## TCF7L2 – Transcription factor 7-like 2, Homo sapiens

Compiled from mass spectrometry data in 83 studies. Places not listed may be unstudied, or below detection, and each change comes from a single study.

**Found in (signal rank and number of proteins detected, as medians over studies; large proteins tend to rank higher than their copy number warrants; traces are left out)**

HT-29 cells: rank 1900 of 6800 (3 studies, 810 to 4500)
NT2-D1 cells: rank 1900 of 4800 (1 study)
VL-17A cells: rank 2500 of 6100 (1 study)
hCMEC/D3 cells: rank 1900 of 3200 (1 study)
HCT-15 cells: rank 2600 of 5900 (2 studies, 1500 to 3700)
A375 cells: rank 3100 of 7900 (2 studies, 2000 to 4200)
embryonic stem cells: rank 3900 of 9300 (2 studies, 3500 to 4300)
induced pluripotent stem cells: rank 3800 of 7900 (8 studies, middle half 3600 to 5400)
embryoid bodies: rank 4300 of 9500 (1 study)
HEK293T cells: rank 3800 of 7000 (3 studies, 2300 to 4200)
HCT116 cells: rank 3800 of 6700 (12 studies, middle half 3200 to 4200)
colon cancer cells: rank 3700 of 6100 (1 study)
brain organoids (Homo sapiens with Oropouche virus): rank 3400 of 5200 (1 study)
Huh7 cells (Homo sapiens with MERS coronavirus): rank 4000 of 6900 (1 study)
A375R cells: rank 3800 of 5600 (1 study)
MDA-MB-468 cells: rank 5200 of 11000 (1 study)
LS180 cells: rank 5300 of 11000 (1 study)
SW620 cells: rank 4300 of 7200 (2 studies, 3200 to 5500)
Huh7 cells: rank 4500 of 7400 (4 studies, 3800 to 4900)
cancer cell lines: rank 4500 of 7300 (1 study)
foreskin fibroblasts: rank 5100 of 9000 (1 study)
A549 cells: rank 5100 of 8700 (2 studies, 4800 to 5500)
intestinal organoid monolayers (Homo sapiens with microbial community): rank 4400 of 6300 (1 study)
U2OS cells: rank 5100 of 8300 (2 studies, 4800 to 5300)
Huh7 cells (Homo sapiens with Severe acute respiratory syndrome coronavirus 2): rank 4900 of 7600 (1 study)
OCI-Ly1 cells: rank 5000 of 7900 (1 study)
colon organoids: rank 5000 of 7400 (1 study)
293T cells: rank 5100 of 7600 (1 study)
293T cells (Homo sapiens with Severe acute respiratory syndrome coronavirus 2): rank 5200 of 7600 (1 study)
ARPE-19 cells: rank 5400 of 8300 (1 study)
HEK293 cells: rank 5400 of 7900 (4 studies, 4400 to 6200)
D283 Med cells: rank 5900 of 9600 (1 study)
SW1463 cells: rank 5700 of 8600 (1 study)
iPSC-derived cardiomyocytes: rank 6600 of 11000 (1 study)
PSN1 cells: rank 6000 of 8900 (1 study)
SK-MEL-28 cells: rank 6600 of 11000 (1 study)
PC-3 cells: rank 6100 of 9000 (1 study)
NCI-H660 cells: rank 6400 of 9500 (1 study)
colorectal tumor: rank 7000 of 10000 (1 study)

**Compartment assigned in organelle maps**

nucleus: NCI-H1568 cells, NCI-H1975 cells, NCI-H2009 cells
nucleoplasm: HEK293 cells
nucleus, including speckles: NCI-H322 cells

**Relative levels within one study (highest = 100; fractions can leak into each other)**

HCC1569 cells 100, HCC1187 cells 64, HCC70 cells 39, SK-BR-3 cells 37, down to BT-549 cells 23
HCC2157 cells 100, HCC1599 cells 80, SUM185PE cells 55, MDA-MB-453 cells 45, down to BT-549 cells 19
embryonic stem cells 100, embryoid bodies 90, foreskin fibroblasts 52
embryoid bodies 100, embryonic stem cells 88, foreskin fibroblasts 48
fractions of neural stem cells: nucleus 100, whole 25, cytosol 9

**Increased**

colorectal cancer patient-derived organoid cells expanded in culture | interferon gamma (600 ng/ml, 48 h) vs DMSO vehicle control | 2.5× (n=3)
microdissected parenchymal regions of pancreas from pancreatic ductal adenocarcinoma patients | neoplastic parenchyma vs histologically healthy acinar parenchyma | 13× (n=9)
human HCT116 cells | indisulam (24 h) vs DMSO | 1.8× (n=6)
human Flp-In T-REx HEK293 cells inducibly expressing V5-FLAG-tagged GCase or empty vector | E326K GCase overexpression vs empty vector | 1.4× (n=2)
human Flp-In T-REx HEK293 cells inducibly expressing V5-FLAG-tagged GCase or empty vector | L444P GCase overexpression vs empty vector | 1.4× (n=2)
proliferative early-passage human IMR90 lung fibroblasts | DMAG-17 (3 days) vs untreated | 2.1× (n=3)
human naive pluripotent stem cells differentiated in 2D culture toward trophectoderm | 2% DMSO vs N2B27 medium without DMSO | 2×

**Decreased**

human A375 melanoma cells | vemurafenib (24 h) vs untreated | 1.5× (n=3)
BRAF-inhibitor-resistant human A375R melanoma cells selected with PLX4032 | CR-1-31-B (10 nM, 36 h) vs DMSO | 1.7× (n=4)
10-week cortical organoids differentiated from human induced pluripotent stem cells vs human induced pluripotent stem cells (UCLiOO017-A-1 line) | cortical organoids (IDMA medium) vs undifferentiated iPSCs | quantified only in iPSC (n=3)
cultured human cells | covalent PIN1 inhibitor CL41 vs DMSO | 1.4× (n=2)
cultured human cells | covalent PIN1 inhibitor CL71 vs DMSO | 1.4× (n=2)
embryoid bodies differentiated from human hi12 iPSCs vs human hi12 induced pluripotent stem cells | embryoid bodies vs iPSCs | 1.7× (n=3)
human HCT116 cells with auxin-inducible degron-tagged UPF1 | auxin-induced UPF1 depletion (24 h) vs DMSO | 1.6× (n=4)
human HEK293 wild-type cells | hypoxia (1% O2, 1 week) vs normoxia (21% O2) | 1.5× (n=3)
human iPSC-derived endothelial cells vs human induced pluripotent stem cells | iPSC-derived endothelial cells (day 21) vs undifferentiated iPSCs | 7.9× (n=3)
human induced pluripotent stem cells differentiated into keratinocytes in culture | day 17 of differentiation vs day 0 | 1.7× (n=5)
human KOLF2.1J iPSCs differentiated into neurons in culture | day 7 of neuronal differentiation vs undifferentiated iPSCs | 2.5× (n=5)
human KOLF2.1J iPSCs differentiated into neurons in culture | day 10 of neuronal differentiation vs undifferentiated iPSCs | quantified only in day 0 (n=5)
human KOLF2.1J iPSCs differentiated into neurons in culture | day 28 of neuronal differentiation vs undifferentiated iPSCs | quantified only in day 0 (n=5)
human PaTu-8902 pancreatic cancer cells | 5 uM brequinar (24 h) vs DMSO | 1.4× (n=3)
human PC3 cells | compound T (48 h) vs DMSO | 1.8× (n=3)
human SEM B-cell acute lymphoblastic leukemia cells carrying an auxin-inducible degron on CTCF | CTCF degradation by IAA (48 h) vs untreated | 1.4× (n=3)
human SH-SY5Y neuroblastoma cells | differentiated vs undifferentiated, wild type | quantified only in Undiff WT (n=3)
human SW1222 colorectal cancer cells | acidic pH 6.4 vs pH 7.4, both in hypoxia | 1.7× (n=3)

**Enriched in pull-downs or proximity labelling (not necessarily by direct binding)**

BioID streptavidin pull-downs of BirA*-ARGLU1 from human Flp-In T-REx 293 cells vs streptavidin pull-downs of BirA* control from human Flp-In T-REx 293 cells | BirA*-ARGLU1 pull-down vs BirA* alone, both vehicle-treated | quantified only in ARGLU1 vehicle (n=2)
BioID streptavidin pull-downs of BirA*-GR from human Flp-In T-REx 293 cells vs streptavidin pull-downs of BirA* control from human Flp-In T-REx 293 cells | BirA*-GR pull-down vs BirA* alone, both with dexamethasone | quantified only in GR Dex (n=2)
streptavidin BioID pull-downs from human HEK293 T-REx Flp-In cells | BirA*-CAPAM pull-down vs NLS-BirA* | quantified only in CAPAM bait (n=3)
streptavidin pull-downs of biotinylated proteins from human HEK293T cells expressing miniTurbo fusions | ZNF746 miniTurbo pull-down (DMSO) vs NLS-miniTurbo control | quantified only in ZNF746 DMSO (n=3)
neutravidin pull-downs of biotinylated proteins from human NB4 cells expressing BirA ligase | C/EBPα p30-BirA vs BirA alone | quantified only in p30-BirA (n=4)
streptavidin pull-downs from human U2OS cells expressing myc-BirA* constructs | myc-BirA*-TLE1 proximity labelling vs myc-BirA* alone | quantified only in TLE1 bait (n=2)
streptavidin pull-downs from human U2OS cells expressing myc-BirA* constructs | myc-BirA*-TLE3 proximity labelling vs myc-BirA* alone | quantified only in TLE3 bait (n=2)

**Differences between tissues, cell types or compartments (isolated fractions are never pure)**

Homo sapiens | foreskin fibroblasts vs H9 embryonic stem cells | 1.9× lower (n=3)
Homo sapiens | foreskin fibroblasts vs HS980 embryonic stem cells | 1.8× lower (n=3)
Homo sapiens | HT-29 cells vs iPSCs | 1.6× lower (n=3)
Homo sapiens | HUVECs vs iPSCs | quantified only in iPSC (n=3)
human neural stem cells | nucleus vs whole cell input | 3.6× higher (n=4)
human neural stem cells | nucleus vs cytosol | 10× higher (n=4)
Homo sapiens | RKO cells vs iPSCs | 5.1× lower (n=3)

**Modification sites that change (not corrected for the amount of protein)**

S177 phosphorylation (Q9NQB0): human A549 cells | HBSS starvation (1 h) vs fed DMEM | 2.1× lower (n=6)
S177 phosphorylation (Q9NQB0): human HCT116 cells | Salmonella infection (30 min) vs uninfected | 1.5× lower (n=3)
S177 phosphorylation (Q9NQB0): human ML-1 cells | 10% serum (10 min) vs untreated | 1.5× lower (n=4)
S177 phosphorylation (Q9NQB0): human OVCAR5 ovarian cancer cells | cisplatin for 24 h vs untreated, V5-CT45 cells | 3.9× higher (n=4)
S179 phosphorylation (Q9NQB0): human 59M ovarian cancer cells | CT45 siRNA vs control siRNA, untreated | 2× lower (n=4)
S179 phosphorylation (Q9NQB0): human 59M ovarian cancer cells | CT45 siRNA vs control siRNA, carboplatin | 1.5× lower (n=4)
S179 phosphorylation (Q9NQB0): human HCT116 cells | Salmonella infection (30 min) vs uninfected | 1.8× lower (n=3)
S179 phosphorylation (Q9NQB0): human OVCAR5 ovarian cancer cells | cisplatin for 24 h vs untreated, V5 control cells | 1.8× higher (n=4)
S179 phosphorylation (Q9NQB0): human OVCAR5 ovarian cancer cells | cisplatin for 24 h vs untreated, V5-CT45 cells | 1.9× higher (n=4)
S35 phosphorylation (Q9NQB0): human PANC-1 pancreatic carcinoma cells | vvDD-IL2 vaccinia virus infection vs mock | 1.8× higher (n=4)